Mus musculus Histone H2A type 1-I (H2ac13) [C0HKE6]

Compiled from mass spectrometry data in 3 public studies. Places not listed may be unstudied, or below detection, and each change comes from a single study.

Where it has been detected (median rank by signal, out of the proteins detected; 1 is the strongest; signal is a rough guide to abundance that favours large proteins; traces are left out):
  Y1 cells — rank 9 of 3400 (1 study)
  posterior presomitic mesoderm — rank 450 of 7400 (1 study)
  anterior presomitic mesoderm — rank 570 of 7500 (1 study)
  somites — rank 580 of 7500 (1 study)
  Hoxb8-FL cells — rank 490 of 2600 (1 study)